## Sus scrofa SEPTIN5 – Septin

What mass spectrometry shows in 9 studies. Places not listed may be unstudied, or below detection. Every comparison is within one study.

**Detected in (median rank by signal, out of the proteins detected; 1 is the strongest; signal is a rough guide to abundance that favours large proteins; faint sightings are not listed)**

cerebral cortex	no. 260 of 4600 (1 study)
caudate nucleus	no. 420 of 5100 (1 study)
anterior pituitary cells	no. 1900 of 6400 (1 study)
endometrium	no. 1700 of 5100 (1 study)
airway leukocytes	no. 1300 of 2400 (1 study)
sperm	no. 1100 of 1800 (1 study)
lung	no. 1900 of 4600 (1 study)
lung lower lobe	no. 1900 of 3200 (1 study)
lung upper lobe	no. 1900 of 2900 (1 study)
lung	no. 3300 of 6100 (1 study)
pancreas	no. 4100 of 6000 (1 study)